## Protein prenyltransferase alpha subunit repeat-containing protein 1 (PTAR1) in Homo sapiens [Q7Z6K3]

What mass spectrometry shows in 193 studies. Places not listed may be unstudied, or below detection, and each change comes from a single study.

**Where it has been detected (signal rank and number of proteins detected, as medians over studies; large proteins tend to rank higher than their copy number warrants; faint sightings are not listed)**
- diffuse intrinsic pontine glioma cells  rank 370 of 4100 (1 study)
- Flp-In T-REx 293 cells  rank 1500 of 8300 (1 study)
- SW1463 cells  rank 2200 of 8600 (1 study)
- heart left ventricle  rank 1900 of 5500 (1 study)
- iPSC-derived midbrain progenitor cells  rank 2200 of 6700 (1 study)
- WM239A cells  rank 2400 of 7200 (1 study)
- AsPC-1 cells  rank 2600 of 6700 (1 study)
- fibroblasts  rank 2900 of 7200 (2 studies, 1800 to 4000)
- renal proximal tubular epithelial cells (Homo sapiens with BK polyomavirus)  rank 3000 of 7500 (1 study)
- renal proximal tubular epithelial cells  rank 3100 of 7500 (1 study)
- SK-N-BE(2) cells  rank 3200 of 7600 (1 study)
- 143B cells  rank 2500 of 4500 (1 study)
- MRC-5 cells (Homo sapiens with Simian adenovirus Y25 with Severe acute respiratory syndrome coronavirus 2)  rank 2800 of 5900 (1 study)
- MRC-5 cells  rank 2800 of 5900 (1 study)
- SUM159PT cells  rank 2900 of 6400 (1 study)
- K029A cells  rank 3000 of 6600 (1 study)
- LM2 cells  rank 3300 of 7400 (1 study)
- MD55A3 cells  rank 3400 of 7700 (1 study)
- BE(2)-C cells  rank 3400 of 7400 (1 study)
- MCF7 and T47D cells  rank 3400 of 7400 (1 study)
- urothelial cells (Homo sapiens with BK polyomavirus)  rank 3400 of 7500 (1 study)
- Huh7 cells  rank 3800 of 9000 (4 studies, 3400 to 4000)
- GSC456 glioblastoma stem cells  rank 3300 of 7000 (1 study)
- Panc 10.05 cells  rank 3000 of 5500 (1 study)
- urothelial cells  rank 3500 of 7500 (1 study)
- A1847 cells  rank 2700 of 4400 (1 study)
- HFFF-TERT fibroblasts (Homo sapiens with human cytomegalovirus)  rank 3500 of 7300 (1 study)
- MDA-MB-468 cells  rank 4300 of 11000 (1 study)
- skin fibroblasts  rank 3600 of 7300 (2 studies, 2900 to 4200)
- cultured breast cell line  rank 3500 of 6900 (1 study)
- SK-MEL-28 cells  rank 4400 of 11000 (1 study)
- OECM-1 cells  rank 3500 of 6700 (1 study)
- 1BR3-hTERT cells  rank 3700 of 7400 (1 study)
- induced hepatocytes  rank 3300 of 5900 (1 study)
- 1321N1 cells  rank 4500 of 11000 (1 study)
- OCI-Ly1 cells  rank 3900 of 7900 (1 study)
- SK-MEL-2 cells  rank 3600 of 6600 (1 study)
- melanoma cells  rank 3800 of 7400 (1 study)
- mammary epithelial and breast cancer cell lines  rank 2900 of 4300 (1 study)
- kidney tubular epithelial cells  rank 4300 of 9200 (1 study)
- SaOS-2 cells  rank 3300 of 5400 (2 studies, 2400 to 4200)
- U2OS cells  rank 4000 of 7500 (8 studies, middle half 3500 to 4600)
- Huh7 cells (Homo sapiens with MERS coronavirus)  rank 3900 of 6900 (1 study)
- SW620 cells  rank 4200 of 7900 (1 study)
- BT40 cells  rank 3200 of 4600 (1 study)
- LS1034 cells  rank 4200 of 7900 (1 study)
- Jurkat cells  rank 4100 of 7500 (9 studies, middle half 3500 to 4900)
- OVCAR-8 cells  rank 3900 of 6600 (1 study)
- MDA-MB-231-LM2 cells  rank 3600 of 5600 (1 study)
- SK-MEL-147 cells  rank 4300 of 8000 (1 study)
- RKO cells  rank 4200 of 7300 (2 studies, 4100 to 4200)
- Ewing sarcoma cells  rank 4200 of 7300 (1 study)
- U-87 MG cells  rank 4400 of 7900 (2 studies, 3700 to 5000)
- DU145 cells  rank 3900 of 6200 (2 studies, 3500 to 4200)
- induced pluripotent stem cells  rank 4400 of 8000 (7 studies, 1600 to 6500)
- embryoid bodies  rank 4800 of 9500 (1 study)
- AML cells  rank 3700 of 5700 (1 study)
- fibroblasts (Homo sapiens with Human betaherpesvirus 5)  rank 4100 of 6900 (1 study)
- trophectoderm-like cells  rank 4600 of 8600 (1 study)
- dermal fibroblasts  rank 4200 of 7100 (2 studies, 3600 to 4800)
- SW480 cells  rank 4400 of 7900 (5 studies, 3000 to 6300)
- A375 cells  rank 4500 of 8000 (4 studies, 3600 to 5400)
- NB1 cells  rank 4600 of 8300 (2 studies, 3800 to 5300)
- HT-29 cells  rank 4800 of 9100 (3 studies, 4300 to 5900)
- MFM223 and MDA-MB-231 cells  rank 4200 of 6900 (1 study)
- mesangial cells  rank 4200 of 6800 (1 study)
- HAP1 cells  rank 4300 of 7400 (6 studies, 3900 to 5300)
- pluripotent stem cells  rank 3800 of 5600 (1 study)
- H1299 cells  rank 4400 of 7500 (2 studies, 4100 to 4700)
- HEK293 cells  rank 4900 of 9000 (5 studies, 770 to 5900)
- glioblastoma cells  rank 4400 of 7200 (3 studies, 4200 to 6100)
- cultured adipocytes  rank 4000 of 6000 (1 study)
- BJ-5ta cells  rank 4100 of 6400 (1 study)
- SH-SY5Y cells  rank 4800 of 8700 (5 studies, 3300 to 5200)
- LNCaP cells  rank 4200 of 6600 (3 studies, 4000 to 4700)
- MDA-MB-231 cells  rank 4600 of 7900 (6 studies, 3000 to 6500)
- glioma stem cells  rank 4900 of 8500 (2 studies, 4400 to 5300)
- NCI-H660 cells  rank 5100 of 9500 (1 study)
- Mast97 cells  rank 4900 of 8700 (1 study)
- liver  rank 4200 of 6300 (2 studies, 2900 to 5500)
- foreskin fibroblasts  rank 5000 of 9000 (1 study)
- HaCaT cells (Homo sapiens with Human alphaherpesvirus 1)  rank 4300 of 6600 (1 study)
- HCT116 cells  rank 4600 of 7400 (9 studies, middle half 4200 to 5300)
- embryonic stem cells  rank 4800 of 8100 (4 studies, 4000 to 6500)
- LNCaP AI cells  rank 4400 of 6700 (1 study)
- HepG2 cells  rank 4900 of 8200 (5 studies, 2800 to 5300)
- kidney  rank 4300 of 6400 (1 study)
- MEL202 R625G-DEG cells  rank 4800 of 7900 (1 study)
- HEK293T cells  rank 4900 of 8100 (6 studies, 3600 to 5400)
- HaCaT cells  rank 5000 of 8400 (3 studies, 4100 to 5100)
- LS180 cells  rank 5700 of 11000 (1 study)
- A549 cells  rank 4700 of 7500 (3 studies, 4100 to 6600)
- TEX cells  rank 4500 of 6800 (1 study)
- NCI-H1975 cells  rank 4900 of 7900 (1 study)
- MAST109 cells  rank 5200 of 8700 (1 study)
- LPS141 cells  rank 4500 of 6600 (1 study)
- HMC3 cells  rank 5000 of 8200 (1 study)
- OPM-2 cells  rank 5000 of 8100 (1 study)
- GAMG cells  rank 4800 of 7400 (1 study)
- IMR-90 cells  rank 4900 of 7500 (1 study)
- bone marrow mesenchymal stem cells  rank 4700 of 7100 (1 study)
- TIG-3 cells  rank 4600 of 6700 (1 study)
- D283 Med cells  rank 5500 of 9600 (1 study)
- lymphoma cell lines  rank 5400 of 9100 (1 study)
- VCaP cells  rank 4800 of 7100 (1 study)
- NALM-6 cells  rank 5200 of 8100 (1 study)
- osteosarcoma cells  rank 4900 of 7100 (1 study)
- mesenchymal stem cells  rank 5000 of 7500 (1 study)
- neural stem cells  rank 5300 of 8400 (2 studies, 4700 to 5900)
- KCNR cells  rank 5400 of 8700 (1 study)
- HFFF-TERT fibroblasts (Homo sapiens with Human betaherpesvirus 5)  rank 5200 of 7800 (1 study)
- SNU-C5 cells  rank 5200 of 8000 (1 study)
- SNU-C5 cells (Homo sapiens with Escherichia coli)  rank 5600 of 9100 (1 study)
- hTERT RPE-1 cells  rank 5000 of 7100 (1 study)
- MCF7 cells  rank 5600 of 8600 (3 studies, 4600 to 6000)
- PC-3 cells  rank 5200 of 7600 (3 studies, 5200 to 6200)
- SEM cells  rank 5500 of 8100 (1 study)
- PANC-1 cells  rank 5600 of 8500 (2 studies, 5600 to 5700)
- BT-20 cells  rank 5500 of 8100 (1 study)
- mammary xenograft tumor (Homo sapiens with Mus musculus)  rank 5600 of 8100 (1 study)
- HT-1080 cells  rank 5700 of 8500 (2 studies, 5700 to 5800)
- DLD-1 cells  rank 6000 of 9300 (2 studies, 5900 to 6100)
- prostate cancer cells  rank 6400 of 9600 (1 study)
- Merkel cell carcinoma xenograft tumor (Homo sapiens with Mus musculus)  rank 6800 of 11000 (1 study)
- colorectal tumor  rank 6600 of 10000 (1 study)

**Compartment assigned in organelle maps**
- cytosol  U2OS cells, NCI-H2009 cells, HEK293 cells, SGBS adipocytes, SGBS preadipocytes
- cytosol, including cytoskeleton  HCC827 cells

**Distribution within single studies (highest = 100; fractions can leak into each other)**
- autonomic ganglia cancer cell lines 100, skin cancer cell lines 81, central nervous system cancer cell lines 78, pleura cancer cell lines 78, down to pancreas cancer cell lines 39
- CAL-51 cells 100, HCC38 cells 69, HCC1143 cells 69, BT-20 cells 54, down to MDA-MB-157 cells 42
- SUM185PE cells 100, BT-549 cells 75, MDA-MB-231 cells 66, HCC1937 cells 64, down to HCC2157 cells 48
- HuH-6 cells 100, Huh7 cells 97, SNU-387 cells 93, PH5CH hepatocytes 70, down to HLE cells 32
- SK-MEL-2 cells 100, SK-MEL-147 cells 88, LPS141 cells 75, NCI-H1975 cells 64, down to K562 cells 21
- AsPC-1 cells 100, Panc 10.05 cells 65, MIA PaCa-2 cells 19, HPAC cells 19, down to SW1990 cells 1
- PH5CH-LTm cells 100, PH5CM-LTb1 cells 96, Huh-6 cells 87, Huh7 cells 85, down to HLE cells 28

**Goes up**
- human A375 melanoma cells | CR-1-31-B (10 nM, 36 h) vs DMSO | 2.5x (n=4)
- human Calu-3 cells | SARS-CoV-2 infection (24 h) vs mock | 1.4x (n=3)
- patient-derived GNS166 glioma stem cells cultured as adherent neural stem cell cultures | 5 µM FRB44 vs untreated | 1.5x (n=4)
- human HEK293 wild-type cells | hypoxia (1% O2, 1 week) vs normoxia (21% O2) | 1.7x (n=3)
- human HEK293T cells | MLN4924 (2 µM, 24 h) vs DMSO | 1.8x (n=3)
- human HEK293T cells | chronic heat stress 39 °C for 4 days vs 37 °C, wild type | 1.7x (n=3)
- human K029A melanoma cells | pitavastatin plus GGPP vs pitavastatin alone, in BRAF-inhibitor resistant cells | 2.1x (n=3)
- human ReNcell neural stem cells differentiated into neurons | day 8 vs day 0 of neuronal induction, 3D culture | 1.8x (n=2)
- human ReNcell neural stem cells differentiated into neurons | day 18 vs day 0 of neuronal induction, 3D culture | 1.5x (n=2)
- human induced pluripotent stem cell-derived retinal pigment epithelium monolayers | 12 h after enzymatic dissociation vs undissociated monolayer | 1.6x (n=3)
- human induced pluripotent stem cell-derived retinal pigment epithelium monolayers | 48 h after enzymatic dissociation vs undissociated monolayer | 1.9x (n=3)
- human SH-SY5Y neuroblastoma cells | FT671 vs DMSO, undifferentiated | 2x (n=3)

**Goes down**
- human 1BR3-hTERT immortalized fibroblasts | 6 Gy irradiation (48 h) vs untreated, in PBRM1 knockout cells | 1.5x (n=2)
- human 22Rv1 prostate cancer cells vs human RWPE-1 benign prostate epithelial cells | 22Rv1 prostate cancer cells vs benign RWPE-1 cells, both in MEM | 1.7x (n=3)
- human A1847 ovarian cancer cells | dBET6-resistant vs parental | 1.7x (n=4)
- human acute myeloid leukaemia cells | TGS1 knockdown vs control shRNA | 2.3x (n=3)
- chromatin fraction of human BLaER1 cells | 6 h after induction vs uninduced, both DMSO vehicle | quantified only in 0 h DMSO (n=3)
- human neural stem cells differentiated in culture for 14 days vs human neural stem cells in culture | 14 days of differentiation (PBS) vs undifferentiated | 2.7x (n=3)
- human hiPSC-derived Ngn2-induced neurons vs human hiPSCs | Ngn2-induced neurons (18 days) vs hiPSCs | 2.8x (n=2)
- H9 human embryonic stem cells differentiating into induced neurons by NGN2 induction | day 8 vs day 0 of neuronal differentiation | 1.3x (n=2)
- H9 human embryonic stem cells differentiating into induced neurons by NGN2 induction | day 10 vs day 0 of neuronal differentiation | 1.5x (n=2)
- H9 human embryonic stem cells differentiating into induced neurons by NGN2 induction | day 12 vs day 0 of neuronal differentiation | 1.5x (n=2)
- human iPSC-derived cells carrying doxycycline-inducible NGN2, cultured feeder-free | day 7 of neuronal induction vs undifferentiated iPSCs | quantified only in iPSC (n=3)
- human induced pluripotent stem cells 201B7 vs human dermal fibroblasts HDF1388 in culture | iPSC 201B7 vs parental dermal fibroblasts | 2x (n=3)
- human iPSC-derived cardiomyocytes | day 60 vs day 5 of maturation, wild type | 5.6x (n=3)
- human induced pluripotent stem cells differentiated into keratinocytes in culture | day 17 of differentiation vs day 0 | 1.5x (n=5)
- human KOLF2.1J iPSCs differentiated into neurons in culture | day 21 of neuronal differentiation vs undifferentiated iPSCs | 3.2x (n=5)
- human jejunal enteroids derived from adult stem cells | apical-out suspension culture vs Matrigel culture, both in differentiation medium for 6 days | quantified only in Matrigel enteroids (n=4)
- human Jurkat T cells | activation for 6 h vs unstimulated | 1.8x (n=3)
- human K029A melanoma cells | pitavastatin (24 h) vs DMSO, in BRAF-inhibitor resistant cells | 2.2x (n=3)
- chronically BRAF-inhibitor adapted human K029A melanoma cells | pitavastatin (24 h) vs DMSO, in LacZ-expressing cells | 1.5x (n=3)
- immortalized human KM155C25 skeletal muscle satellite cells | differentiation day 1 (24 h) vs proliferating myoblasts (day -1) | 1.5x (n=3)
- immortalized human KM155C25 skeletal muscle satellite cells | differentiation day 2 (48 h) vs proliferating myoblasts (day -1) | 1.5x (n=3)
- immortalized human KM155C25 skeletal muscle satellite cells | differentiation day 3 (72 h) vs proliferating myoblasts (day -1) | 1.3x (n=3)
- immortalized human KM155C25 skeletal muscle satellite cells | differentiation day 4 (96 h) vs proliferating myoblasts (day -1) | 1.4x (n=3)
- Mel-167 circulating melanoma tumor cell line with doxycycline-inducible CTTN shRNA | doxycycline-induced CTTN knockdown vs uninduced | 3.6x (n=3)
- human MOLM-14 acute myeloid leukemia cells | 100 nM crenolanib vs DMSO control | 1.3x (n=3)
- chromatin-enriched fraction of human H9 naive pluripotent stem cells | DNMT3L knockout vs wild type | 1.5x (n=3)
- human PC3 prostate cancer cells vs human RWPE-1 benign prostate epithelial cells | PC3 prostate cancer cells vs benign RWPE-1 cells, both in MEM | 2.4x (n=3)
- human ReNcell neural stem cells differentiated into neurons | day 3 vs day 0 of neuronal induction, 2D culture | 2x (n=2)
- human ReNcell neural stem cells differentiated into neurons | day 8 vs day 0 of neuronal induction, 2D culture | 1.4x (n=2)
- human ReNcell neural stem cells differentiated into neurons | day 18 vs day 0 of neuronal induction, 2D culture | 2x (n=2)
- human SH-SY5Y neuroblastoma cells | differentiation for 10 days vs undifferentiated, wild type | 1.9x (n=3)
- human SW1222 colorectal cancer cells | hypoxia vs normoxia, both at pH 6.4 | 1.7x (n=3)
- human U-2 OS osteosarcoma cells | CPSF6 knockdown vs non-silencing control, both at 37 °C | 2.3x (n=4)
- human U-2 OS osteosarcoma cells | CPSF6 knockdown vs non-silencing control, both at 39 °C | 2.5x (n=4)
- human U-2 OS osteosarcoma cells | 32 °C vs 37 °C in non-silencing control cells | 1.5x (n=4)

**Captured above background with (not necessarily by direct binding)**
- co-immunoprecipitations from human A549-ACE2 cells | anti-SND1 pull-down vs IgG, uninfected cells | 3.4x (n=2)
- co-immunoprecipitations from human A549-ACE2 cells | anti-SND1 pull-down vs IgG, SARS-CoV-2 infected cells | 5.6x (n=2)

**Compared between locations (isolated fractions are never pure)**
- Homo sapiens CD4+ T cells | membrane/organelle fraction vs cytosol, resting cells | 2.2x lower (n=3)
- Homo sapiens | HepG2 cells vs PH5CH hepatocytes | 1.7x lower (n=3)
- Homo sapiens | HLE cells vs PH5CH hepatocytes | 2.2x lower (n=3)